# Mus musculus Timm8a2 – Putative mitochondrial import inner membrane translocase subunit Tim8 A-B

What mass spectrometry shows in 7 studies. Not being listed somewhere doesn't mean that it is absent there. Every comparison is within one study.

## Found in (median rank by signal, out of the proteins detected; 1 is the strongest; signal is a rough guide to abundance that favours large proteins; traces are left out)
* full-grown oocytes [#1200 of 4200 (1 study)]
* mini-oocytes [#1700 of 6000 (1 study)]
* oocytes [#1700 of 3500 (2 studies, 800 to 2700)]
* lung adenocarcinoma cells [#2300 of 5500 (1 study)]
* spermatogonia [#3100 of 7300 (1 study)]
* round spermatids [#3100 of 6100 (2 studies, 2700 to 3500)]
* spermatocytes [#4800 of 7000 (1 study)]

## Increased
* 12 weeks high-fat diet vs chow diet, in wild type [brown adipose tissue of mice]: 2.4× (n=4)
* zygotene vs leptotene spermatocytes [sorted male germ cells from mouse testis]: 2.3× (n=3)

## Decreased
* 4F mini-oocytes (day 21) vs in vivo fully grown oocytes [oocyte-like cells (mini-oocytes) induced in culture from mouse embryonic stem cells vs fully grown oocytes collected from ovaries of mice]: 1.6× (n=3)
* postnatal day 5 vs day 2 [oocytes isolated from mouse ovaries]: 1.7× (n=6)
* round spermatids vs late diplotene spermatocytes [sorted male germ cells from mouse testis]: 2× (n=3)
* early pachytene vs zygotene spermatocytes [sorted male germ cells from mouse testis]: 1.5× (n=3)